CHLRE_12g483650v5, Protein kinase domain-containing protein in Chlamydomonas reinhardtii

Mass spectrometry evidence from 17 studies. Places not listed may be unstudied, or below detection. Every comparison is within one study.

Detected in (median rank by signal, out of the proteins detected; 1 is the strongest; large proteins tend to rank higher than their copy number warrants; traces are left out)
  cultured cells: rank 1100 of 2700 (15 studies, middle half 950 to 1200)

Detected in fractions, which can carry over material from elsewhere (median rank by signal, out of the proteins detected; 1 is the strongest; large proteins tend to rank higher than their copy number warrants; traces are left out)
  thylakoids, BN-PAGE gel region: rank 220 of 820 (1 study)
  cultured cells, thylakoids: rank 540 of 2200 (1 study)

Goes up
  high light for 24 h vs normal light, in Chlamydomonas reinhardtii cells grown photoautotrophically in TP medium (strains CC-124, CC-125 and CC-4375 IFT46::YFP): 2.2-fold (n=12)